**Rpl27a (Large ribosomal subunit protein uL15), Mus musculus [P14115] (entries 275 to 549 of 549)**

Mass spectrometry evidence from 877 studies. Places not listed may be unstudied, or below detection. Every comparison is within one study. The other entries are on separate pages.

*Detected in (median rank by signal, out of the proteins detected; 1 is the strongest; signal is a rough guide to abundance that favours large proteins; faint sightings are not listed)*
- colon enterocytes [no. 510 of 1500 (1 study)]
- B cells [no. 1000 of 6000 (3 studies, 740 to 3200)]
- lung tumor [no. 920 of 5000 (2 studies, 880 to 960)]
- sublingual gland [no. 830 of 3900 (1 study)]
- cone photoreceptors [no. 450 of 1100 (1 study)]
- embryo head [no. 1200 of 7400 (1 study)]
- cerebral cortex [no. 930 of 4800 (14 studies, middle half 660 to 1700)]
- femur [no. 840 of 3700 (2 studies, 670 to 1000)]
- small intestine [no. 1100 of 6000 (2 studies, 100 to 2000)]
- tear fluid [no. 510 of 1300 (2 studies, 400 to 610)]
- cortico-hippocampal neurons [no. 870 of 3800 (1 study)]
- superior mesenteric artery [no. 700 of 2400 (1 study)]
- spinal cord [no. 810 of 3300 (5 studies, 200 to 1200)]
- hypothalamus [no. 1000 of 5000 (8 studies, middle half 520 to 1100)]
- lymph node fibroblastic reticular cells [no. 750 of 2800 (1 study)]
- motor cortex [no. 660 of 2100 (1 study)]
- lung neutrophils [no. 920 of 4000 (2 studies, 770 to 1100)]
- alveolar type 2 cells [no. 910 of 3700 (1 study)]
- brain [no. 1100 of 5000 (45 studies, middle half 610 to 1500)]
- hippocampus [no. 970 of 4100 (45 studies, middle half 660 to 1400)]
- ML-1 cells [no. 1300 of 7000 (1 study)]
- cortical thymic epithelial cells [no. 840 of 2900 (1 study)]
- type II pneumocytes [no. 620 of 1600 (1 study)]
- 4-cell embryo [no. 940 of 3600 (2 studies, 620 to 1300)]
- N9 microglia [no. 1300 of 6300 (1 study)]
- colon tuft cells [no. 450 of 830 (1 study)]
- hepatocytes [no. 1200 of 5300 (4 studies, 91 to 1800)]
- cultured hippocampal neurons [no. 1100 of 4400 (1 study)]
- naive CD4+ T cells [no. 950 of 3500 (4 studies, 350 to 1600)]
- Hoxb8-FL cells [no. 840 of 2600 (1 study)]
- cortex [no. 1100 of 4200 (3 studies, 620 to 4000)]
- NSC-34 cells [no. 1300 of 6300 (1 study)]
- small mesenteric artery [no. 580 of 1100 (1 study)]
- lymph node T cells [no. 1500 of 7000 (1 study)]
- heart left ventricle [no. 900 of 2500 (8 studies, middle half 590 to 1200)]
- monocytic MDSCs [no. 780 of 1900 (1 study)]
- hippocampal graft (Homo sapiens with Mus musculus) [no. 1600 of 7600 (1 study)]
- cortical cultures [no. 1200 of 4200 (1 study)]
- 1-cell embryo [no. 810 of 2000 (2 studies, 700 to 930)]
- 2-cell embryo [no. 860 of 2200 (1 study)]
- cochlea [no. 710 of 1500 (1 study)]
- MH22a cells [no. 1500 of 6300 (1 study)]
- LLC cells [no. 1400 of 5500 (1 study)]
- lens fiber cells [no. 920 of 2300 (1 study)]
- triceps brachii muscle [no. 860 of 2000 (1 study)]
- cortical cultures (Mus musculus with Human alphaherpesvirus 1) [no. 1200 of 4100 (1 study)]
- cardiomyocytes [no. 820 of 1800 (3 studies, 470 to 1100)]
- Th17 cells [no. 1300 of 4600 (2 studies, 260 to 2400)]
- Th2 cells [no. 1700 of 7200 (2 studies, 710 to 2600)]
- cardiac endothelial cells [no. 910 of 2100 (1 study)]
- nucleus accumbens [no. 1200 of 3600 (2 studies, 1100 to 1300)]
- pancreatic ductal adenocarcinoma xenograft (Homo sapiens with Mus musculus) [no. 1100 of 2800 (1 study)]
- quadriceps muscle [no. 1100 of 3100 (3 studies, 740 to 1200)]
- forebrain [no. 1400 of 4700 (2 studies, 1200 to 1600)]
- kidney cortex [no. 840 of 1700 (2 studies, 600 to 1100)]
- urine [no. 920 of 2000 (1 study)]
- gonadal white adipose tissue [no. 680 of 1000 (1 study)]
- cortical astrocytes [no. 1700 of 6500 (1 study)]
- medial prefrontal cortex [no. 1000 of 2400 (1 study)]
- skin fibroblasts [no. 1600 of 5400 (1 study)]
- metaphase II oocytes [no. 870 of 1600 (1 study)]
- muscle [no. 1300 of 3500 (2 studies, 1100 to 1400)]
- liver endothelial cells [no. 1400 of 4100 (1 study)]
- cortical neurons (Mus musculus with West Nile virus) [no. 1600 of 4800 (1 study)]
- B16 cells [no. 1700 of 5600 (1 study)]
- middle cerebral artery [no. 750 of 1100 (1 study)]
- flexor digitorum brevis muscle [no. 1000 of 1700 (1 study)]
- cerebrospinal fluid [no. 1200 of 2000 (2 studies, 870 to 1500)]
- ventral tegmental area [no. 1500 of 3200 (1 study)]
- sperm [no. 1800 of 4600 (2 studies, 1500 to 2100)]
- synovial fluid [no. 1200 of 2000 (1 study)]
- heart infarct border zone [no. 1600 of 2900 (1 study)]
- diaphragm [no. 2400 of 6100 (1 study)]
- peripheral nerve [no. 1800 of 2900 (1 study)]
- lung fibroblasts [no. 3500 of 7100 (1 study)]
- thalamus [no. 4100 of 8800 (1 study)]

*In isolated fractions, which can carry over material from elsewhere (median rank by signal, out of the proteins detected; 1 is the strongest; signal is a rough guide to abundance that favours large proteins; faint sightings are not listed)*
- C2C12 cells, cytoplasm [no. 18 of 6900 (1 study)]
- hepatic stellate cells, cytosol [no. 33 of 3100 (1 study)]
- B16-F10 cells, protein aggregates [no. 30 of 1400 (1 study)]
- hepatic stellate cells, membranes [no. 52 of 3900 (1 study)]
- C2C12 cells, nucleus [no. 64 of 5800 (1 study)]
- stem cells, chromatin [no. 58 of 4300 (1 study)]
- mesothelial cells, membranes [no. 70 of 6000 (1 study)]
- induced regulatory T cells, cell surface [no. 44 of 2400 (1 study)]
- small intestinal epithelial cells, cytosol [no. 64 of 4900 (1 study)]
- Engelbreth-Holm-Swarm sarcoma, extracellular matrix [no. 38 of 1600 (1 study)]
- forebrain, ribosome-enriched fraction [no. 19 of 400 (1 study)]
- pachytene/diplotene/diakinesis spermatocytes, chromatin [no. 50 of 2000 (1 study)]
- mesothelial cells, cytosol [no. 72 of 4200 (1 study)]
- neocortex, polysomes [no. 50 of 2000 (1 study)]
- frontal cortex, synaptosomes [no. 62 of 3000 (1 study)]
- neocortex, 80S ribosomes [no. 55 of 2200 (1 study)]
- GT1-7 cells, mitochondria [no. 69 of 3400 (1 study)]
- GT1-7 cells, light organelle pellet [no. 77 of 3500 (1 study)]
- pluripotent stem cells, chromatin [no. 100 of 5600 (1 study)]
- bone marrow, cytoplasm [no. 120 of 7300 (1 study)]
- small intestinal epithelial cells, membranes [no. 120 of 6400 (1 study)]
- embryonic stem cells, mitotic chromosomes [no. 86 of 3100 (1 study)]
- pancreas, extracellular matrix-enriched fraction [no. 64 of 1200 (1 study)]
- splenic dendritic cells, intracellular compartment [no. 73 of 1500 (1 study)]
- E0771 LM2 cells, plasma membrane [no. 110 of 3300 (1 study)]
- embryonic stem cells, ribosome-associated proteins [no. 55 of 730 (1 study)]
- Neuro-2a cells, insoluble fraction [no. 72 of 800 (1 study)]
- embryonic stem cells, cytosol [no. 150 of 3300 (1 study)]
- bone marrow, membranes [no. 240 of 8500 (1 study)]
- leptotene/zygotene spermatocytes, chromatin [no. 110 of 1700 (1 study)]
- cerebral cortex, cytosol [no. 260 of 8200 (1 study)]
- retina, membranes [no. 190 of 4200 (1 study)]
- RAW264.7 cells, exosomes [no. 86 of 790 (1 study)]
- embryonic tissues, ribosomes [no. 74 of 570 (1 study)]
- Matrigel, extracellular matrix [no. 78 of 460 (1 study)]
- iKras PDAC cells, RNA-bound proteins (OOPS interface) [no. 170 of 2200 (1 study)]
- skeletal muscle, insoluble fraction [no. 160 of 1800 (1 study)]
- cortical neuron soma, soma [no. 300 of 5800 (1 study)]
- brown adipocytes, mitochondria [no. 230 of 3200 (1 study)]
- J774 macrophages, light membranes [no. 230 of 3100 (1 study)]
- tail tendon, soluble fraction [no. 220 of 2600 (1 study)]
- hippocampus, cytosol [no. 380 of 7800 (1 study)]
- inferior colliculus, synaptosome-enriched P2 fraction [no. 300 of 4700 (1 study)]
- bone marrow neutrophils, neutrophil extracellular traps [no. 300 of 4600 (1 study)]
- RAW264.7 osteoclast-like cells, extracellular vesicles [no. 110 of 610 (1 study)]
- iKras PDAC cells, OOPS organic phase [no. 230 of 2600 (1 study)]
- Neuro-2a cells, soluble fraction [no. 170 of 1300 (1 study)]
- macrophages, ribosomes [no. 180 of 1400 (1 study)]
- embryonic stem cells, ribosome pellet [no. 130 of 730 (1 study)]
- tail tendon, high salt/SDS extract [no. 160 of 1100 (1 study)]
- gonadal white adipocytes, culture medium [no. 400 of 6900 (1 study)]
- RAW264.7 cells, extracellular vesicles [no. 150 of 930 (1 study)]
- heart, decellularized extracellular matrix [no. 260 of 2600 (1 study)]
- liver, cytoplasm [no. 440 of 6600 (1 study)]
- embryonic stem cells, chromatin [no. 320 of 3400 (6 studies, 25 to 900)]
- embryonic stem cells, acid-extracted histones [no. 200 of 1200 (1 study)]
- cancer-associated fibroblasts, culture medium [no. 330 of 3400 (1 study)]
- splenic dendritic cells, plasma membrane [no. 220 of 1400 (1 study)]
- heart, membranes [no. 320 of 2700 (1 study)]
- brain, pericentric heterochromatin [no. 330 of 2800 (1 study)]
- cultured cancer cell lines, extracellular vesicles [no. 230 of 1400 (1 study)]
- hippocampus, P2 membrane fraction [no. 340 of 2900 (1 study)]
- MC3T3-E1 cells, matrix vesicles [no. 270 of 1600 (1 study)]
- liver, nuclear extract [no. 530 of 6500 (1 study)]
- brain, nucleus [no. 370 of 3100 (1 study)]
- hippocampus, soluble fraction [no. 260 of 1500 (1 study)]
- cortical neurons, membranes [no. 300 of 1900 (1 study)]
- cerebral cortex, synaptosomes [no. 620 of 8100 (1 study)]
- C2C12 cells, extracellular vesicles [no. 160 of 540 (1 study)]
- B16-F10 cells, extracellular vesicles [no. 260 of 1300 (1 study)]
- brain, extracellular vesicles [no. 350 of 2300 (2 studies, 130 to 570)]
- liver, mitochondria [no. 360 of 2300 (4 studies, 86 to 460)]
- liver, membranes [no. 450 of 3500 (1 study)]
- skeletal muscle, soluble fraction [no. 430 of 3100 (1 study)]
- testis, 80S ribosomes [no. 290 of 1400 (1 study)]
- embryonic stem cells, nucleus [no. 510 of 4200 (3 studies, 150 to 640)]
- primary hepatocytes, culture medium [no. 420 of 2900 (1 study)]
- liver, nucleus [no. 420 of 2800 (1 study)]
- bone marrow neutrophils, neutrophil extracellular traps (Mus musculus with SFTS virus) [no. 530 of 4200 (1 study)]
- liver, extracellular matrix [no. 440 of 2800 (1 study)]
- hippocampus, synaptosomes [no. 530 of 4000 (4 studies, 340 to 1300)]
- epiblast stem cells, chromatin [no. 540 of 4000 (1 study)]
- T-cell blasts, T-cell immunological synaptosomes [no. 500 of 3300 (1 study)]
- MH-S cells, extracellular vesicles [no. 580 of 4300 (1 study)]
- liver, pericentric heterochromatin [no. 430 of 2100 (1 study)]
- brain endothelial cells, extracellular vesicles [no. 680 of 4900 (1 study)]
- retina photoreceptor segments, photoreceptor segments [no. 550 of 3000 (1 study)]
- embryonic fibroblasts, membranes [no. 610 of 3700 (1 study)]
- striatum, synaptic membranes [no. 550 of 3000 (1 study)]
- brain and spinal cord, myelin [no. 680 of 4400 (1 study)]
- retina outer nuclear layer, outer nuclear layer [no. 580 of 3200 (1 study)]
- heart left ventricle, soluble fraction [no. 650 of 3800 (1 study)]
- early differentiated embryonic stem cells, chromatin [no. 680 of 4200 (1 study)]
- cytotoxic T cells, extracellular vesicles [no. 420 of 1500 (1 study)]
- prefrontal cortex, synaptic membranes [no. 600 of 3100 (1 study)]
- adipocytes, extracellular vesicles [no. 450 of 1800 (1 study)]
- T-cell blasts, exosomes [no. 600 of 3100 (1 study)]
- embryonic stem cells, nuclear extract [no. 660 of 3200 (2 studies, 630 to 680)]
- embryonic fibroblasts, chromatin gradient fraction 2 [no. 520 of 1900 (1 study)]
- pancreas, soluble fraction [no. 750 of 4000 (1 study)]
- brain microvessels, microvascular fragments [no. 1200 of 9100 (1 study)]
- intestinal organoids, mitochondria [no. 650 of 2700 (1 study)]
- 8661 pancreatic cancer cells, culture medium [no. 660 of 2600 (1 study)]
- dermal microvascular endothelial cells, extracellular vesicles [no. 740 of 3300 (1 study)]
- brain endothelial cells, culture medium [no. 590 of 2000 (1 study)]
- heart, mitochondria [no. 680 of 2400 (2 studies, 490 to 860)]
- hippocampus, synaptic membranes [no. 760 of 2900 (1 study)]
- liver, post-nuclear supernatant [no. 900 of 3800 (1 study)]
- kidney, nuclear extract [no. 1300 of 7200 (1 study)]
- cerebellum, synaptic membranes [no. 850 of 3000 (1 study)]
- lung, nuclear extract [no. 1400 of 7400 (1 study)]
- brown adipose tissue, mitochondria [no. 1200 of 4300 (1 study)]

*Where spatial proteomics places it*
- ribosome [kidney, liver, tibialis anterior muscle]

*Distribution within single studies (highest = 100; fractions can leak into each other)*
- liver 100, kidney 50, brain 25
- thymus 100, spleen 68, lung 25, kidney 6
- blastocyst 100, morula 48, 8-cell embryo 34, late 1-cell embryo 26, down to 4-cell embryo 16
- liver 100, kidney 70, brain 28
- bone marrow 100, spleen 82, large intestine 75, stomach 72, down to small intestine 5
- paw skin 100, dorsal root ganglion 61, dorsal spinal cord 23, sciatic nerve 12
- fractions of neural stem cells: cytosol 100, whole 52, nucleus 16
- fractions of 4T1 cells: small extracellular vesicles 100, large extracellular vesicles 69, 2800 g pellet 57, blebbisomes 11, down to motile vesicles 2

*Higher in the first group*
- mouse oocytes and preimplantation embryos; 8-cell embryo vs 4-cell embryo: 2-fold (n=3)
- aorta arch of adult male Ldlr-/- mice; high-fat diet vs normal chow diet: 1.8-fold (n=5)
- aorta of Ldlr-deficient mice; high-fat diet vs regular chow diet, 3 months: 2-fold (n=4)
- aorta of Ldlr-deficient mice; high-fat diet vs regular chow diet, 6 months: 2.8-fold (n=4)
- primary B cells from mouse lymph nodes, activated in culture; LPS + IL-4 stimulation vs naive: 2.4-fold (n=3)
- primary B cells from mouse lymph nodes; activated vs naive: 5.4-fold (n=3)
- CD19+ B cells sorted from lymph nodes of adult C57BL/6 mice; LPS and IL-4 (24 h) vs naive: 3.8-fold (n=3)
- splenic CD23+ B cells from mice, purified and stimulated in vitro; TLR9 ligand added vs none, in wild-type B cells stimulated with anti-IgM and anti-CD40: 1.5-fold (n=4)
- splenic CD23+ B cells from mice, purified and stimulated in vitro; TLR9 ligand added vs none, in Rock1 knockout B cells stimulated with anti-IgM and anti-CD40: 1.5-fold (n=4)
- B cells purified from lymph nodes of adult C57BL/6 mice; anti-CD40 (40 h) vs naive: 2.3-fold (n=3)
- B cells purified from lymph nodes of adult C57BL/6 mice; anti-CD40 + IL-4 (40 h) vs naive: 2.8-fold (n=3)
- B cells purified from lymph nodes of adult C57BL/6 mice; anti-IgM (40 h) vs naive: 4.4-fold (n=3)
- B cells purified from lymph nodes of adult C57BL/6 mice; anti-IgM + anti-CD40 (40 h) vs naive: 4.4-fold (n=3); this study has 2 more such comparisons
- blastocysts from C57BL/6J female x PWK/PhJ male mice, cultured in vitro from 8-cell embryos vs full-grown oocytes of C57BL/6J female mice; blastocyst vs full-grown oocyte: 4.1-fold (n=2)
- single pre-implantation mouse embryos; mTOR inhibitor (2 days) vs normal E4.5: 2.5-fold (n=5)
- flow-sorted bone marrow neutrophils of adult mice; Candida albicans infection (5 days) vs PBS injection: 1.7-fold (n=3)
- sorted CD45-intermediate B220-intermediate IgM-negative pro- and pre-B cell precursors from bone marrow of mice; leukemia with heterozygous mutant IL7R vs control pro/pre-B cells: 2-fold (n=3)
- sorted CD45-intermediate B220-intermediate IgM-negative pro- and pre-B cell precursors from bone marrow of mice; leukemia with homozygous mutant IL7R vs control pro/pre-B cells: 2-fold (n=3)
- naive CD4 T cells sorted from lymph nodes of mice; 24 h anti-CD3/CD28 activation vs resting, wild type: 2-fold (n=3)
- activated CD8+ T cells from mice; NAE1 knockout vs wild type: 1.6-fold (n=4)
- cochleae of male BALB/c mice vs cochleae of adult male BALB/c mice; neonatal vs normal-hearing adult: quantified only in Neonate (n=3)
- decellularized extracellular matrix of colon from mice; DSS colitis day 80 vs healthy: 1.7-fold (n=5)
- corpus callosum of mice; lysolecithin lesion at 7 dpi vs no injection: 2.9-fold (n=4)
- corpus callosum of mice; lysolecithin lesion at 14 dpi vs no injection: 1.8-fold (n=5)
- ribosome-associated proteins enriched by RAPIDASH from mouse E14 embryonic stem cells vs ribosome-containing sucrose cushion pellet from mouse E14 embryonic stem cells; RAPIDASH eluate vs sucrose cushion pellet: 2.2-fold (n=3)
- medium conditioned for 24 h by gonadal white adipose tissue adipocytes from high-fat-diet-fed mice; medium from Atg7 knockout adipocytes vs medium from wild type adipocytes, both on high-fat diet: 2.1-fold (n=4)
- immortalized mouse macrophages (wild type); LPS (6 h) vs untreated: 2.8-fold (n=3)
- immortalized mouse macrophages (wild type); LPS (24 h) vs untreated: 2-fold (n=3)
- immortalized mouse macrophages with CRISPR MARCKS knockout; LPS (6 h) vs untreated, in MARCKS knockout cells: 3.4-fold (n=3)
- immortalized mouse macrophages with CRISPR MARCKS knockout; LPS (24 h) vs untreated, in MARCKS knockout cells: 2.6-fold (n=3)
- mitochondria isolated from liver of adult C3H/HeJ mice; DEN-induced tumor vs saline-treated liver: 1.7-fold (n=8)
- mitochondria isolated from liver of adult C3H/HeJ mice; DEN-induced tumor vs nontumor tissue of DEN-treated mice: 1.7-fold (n=9)
- cytoplasmic fraction of livers from 3-month-old C57BL/6 mice; p62 T352A knock-in vs p62 wild type, both with hepatocyte Atg7 knockout: 1.5-fold
- lung of adult male C57BL/6 mice; LPS plus insulin vs saline control: 1.5-fold (n=3)
- allograft tumors of mouse melanoma cells grown in C57BL/6 mice; Ndufs4 knockout vs non-targeting control: 1.3-fold (n=4)
- naive CD4+ T cells purified from spleens of mice; 24 h activation with anti-CD3/CD28 vs resting, young mice: 2-fold (n=3)
- mouse NIH/3T3 fibroblasts; cycloheximide vs control: 1.8-fold (n=4)
- primary hepatocytes isolated from liver of adult male C57BL/6NTac mice and 2D-cultured vs liver of adult male C57BL/6NTac mice; 24 h 2D culture of primary hepatocytes vs whole liver: 2.2-fold (n=8)
- retina of dark-reared C57BL/6J mice at about postnatal day 37; rd10 retinal degeneration vs wild type, both dark-reared: 1.6-fold (n=4)
- sperm from the cauda epididymis of 8-week-old male mice; Tmem232 knockout vs wild type: 3.5-fold (n=3)
- flow-sorted splenic CD4+ T cells from Plasmodium chabaudi-infected mice at day 6 of infection; activated (CD11a-positive) vs control (CD11a-negative) CD4+ T cells, in P2rx7 knockout mice: 1.6-fold (n=3)
- tears of adult female mice; corneal abrasion (18 h) vs basal, in Pax6+/+ mice: 1.6-fold (n=5)

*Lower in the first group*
- splenic follicular B cells from mice, sorted and activated in culture with anti-IgM and IL-4 for 24 h; Myc knockout vs control: 1.8-fold (n=3)
- adipocyte-derived extracellular vesicles from epididymal white adipose tissue of male C57BL/6J mice, isolated by ultracentrifugation; obese vs lean mice, ultracentrifugation-isolated AdEVs: 2.3-fold (n=4)
- primary B cells from mouse lymph nodes; MYCi361 vs untreated, both activated: 1.6-fold (n=3)
- brain of C57BL/6J mice; 4 weeks vs 1 week of age: 1.9-fold (n=9)
- cultured mouse cells with mutant ZNG1 vs cultured mouse cells with wild-type ZNG1; ZNG1 mutant vs wild type, both with Beng50: 1.8-fold (n=4)
- chromatin purified by SPACE from 46C mouse embryonic stem cells; 2i + LIF medium vs serum + LIF medium: 1.5-fold (n=2)
- neutrophils differentiated from mouse Hoxb8 cells for 4 days vs mouse Hoxb8 cell-derived progenitors, before differentiation; day 4 neutrophils vs day 0 progenitors, control cells: 1.8-fold (n=3)
- whole lenses of postnatal day 1 C57BL/6J mice; K6W-Ub transgenic vs wild type, at postnatal day 1: 1.6-fold (n=3)
- cytoplasmic fraction of livers from 3-month-old C57BL/6 mice; hepatocyte-specific Atg7 knockout vs control: 1.5-fold
- liver of mice; high-fat diet vs normal chow diet: 1.6-fold (n=8)
- mouse lung tumor-derived cells expressing Eml4-Alk variant 3; lorlatinib vs DMSO: 1.5-fold (n=4)
- matrix vesicles isolated from extracellular matrix of MC3T3-E1 mouse osteoblast cultures; day 21 vs day 7 of osteogenic differentiation: 5.2-fold (n=3)
- sciatic nerve of C57BL/6J mice; 14-week-old vs 4-week-old females: 1.5-fold (n=3)
- tibialis anterior skeletal muscle of adult mice; p300/CBP double knockout (day 5) vs wild type: 1.4-fold (n=3)

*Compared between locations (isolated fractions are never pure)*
- extracellular vesicles from mouse 4T1 breast cancer cells; MoVes vs small EVs: 45-fold lower (n=3)
- extracellular vesicles from mouse 4T1 breast cancer cells; MoVes vs large EVs: 41-fold lower (n=3)
- Mus musculus; brain capillary fraction vs whole brain lysate: 1.9-fold higher (n=4)
- Mus musculus; isolated brain endothelial cells vs full brain tissue: 2.1-fold higher (n=4)
- Mus musculus; GFP-positive interneurons vs GFP-negative cells, both from sham mice: 1.5-fold higher (n=6)
- Mus musculus; dorsal spinal cord vs dorsal root ganglia: 2.5-fold lower (n=6)
- Mus musculus; kidney vs brain: 2-fold higher (n=2)
- Mus musculus; kidney vs brain: 2.5-fold higher (n=2)
- Mus musculus nuclear extract; kidney vs liver, ZT4: 2.6-fold lower (n=3)
- Mus musculus nuclear extract; kidney vs liver, ZT7: 3.3-fold lower (n=3)
- Mus musculus; liver vs brain: 4-fold higher (n=2)
- Mus musculus; liver vs brain: 3.5-fold higher (n=2)
- Mus musculus; lung vs kidney: 3-fold higher (n=3)
- Mus musculus membranes; lung vs liver: 9.5-fold lower (n=3)
- Mus musculus nuclear extract; lung vs liver, ZT7: 6.2-fold lower (n=3)
- mouse neural stem cells; nucleus vs whole cell input: 2.9-fold lower (n=4)
- mouse neural stem cells; nucleus vs cytosol: 5.7-fold lower (n=4)
- Mus musculus; preCFU-E vs preMegE, both wild type: 2.3-fold higher (n=3)
- heart tissue of mice; right atrium vs right ventricle: 1.7-fold lower (n=3)

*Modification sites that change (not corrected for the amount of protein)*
- S68 phosphorylation (P14115): mouse Ba/F3 pro-B cells expressing JAK2; EPO vs untreated, wild-type JAK2: 1.9-fold higher (n=4)
- S68 phosphorylation (P14115): mouse Ba/F3 pro-B cells expressing JAK2; ruxolitinib and EPO vs EPO alone, wild-type JAK2: 2.3-fold lower (n=4)
- S68 phosphorylation (P14115): quiescent primary lung fibroblasts from mice, grown to confluence in culture; 32 °C vs 37 °C, both in 350 mOsm/l medium: 1.9-fold lower (n=2)